## N2-Acetyl-N6-methyllysine

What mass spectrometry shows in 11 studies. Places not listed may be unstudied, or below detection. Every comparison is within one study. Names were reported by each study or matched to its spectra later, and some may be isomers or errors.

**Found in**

• blood plasma (Homo sapiens): 7 studies
• blood serum (Homo sapiens): 1 study
• blood serum (Homo sapiens with Plasmodium falciparum): 1 study
• urine (Homo sapiens): 1 study
• cerebrospinal fluid (Homo sapiens): 1 study
• colon contents (Mus musculus): 1 study
• cecal contents (Mus musculus): 1 study

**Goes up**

• restraint stress (collected 45 min later) vs naive — caecal contents of adult male colonized germ-free C57BL/6J mice — 2.4× (n=7)